== InaF motif containing 2 (Inafm2) in Mus musculus ==

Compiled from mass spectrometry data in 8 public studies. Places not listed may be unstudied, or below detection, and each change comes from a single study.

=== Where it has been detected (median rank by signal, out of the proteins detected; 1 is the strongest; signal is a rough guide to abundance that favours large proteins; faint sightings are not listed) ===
• cerebrospinal fluid — #290 of 1900 (4 studies, 200 to 600)
• hippocampus — #4100 of 6800 (1 study)
• lung — #6300 of 9700 (1 study)

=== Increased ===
• cultured primary mouse mast cells | IgE and IL-4 vs untreated | 2× (n=4)

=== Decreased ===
• quiescent primary lung fibroblasts from mice, grown to confluence in culture | 450 mOsm/l medium vs 350 mOsm/l control, both at 37 °C | 1.7× (n=2)
• cultured primary mouse mast cells | IgE and IL-33 vs untreated | 1.7× (n=4)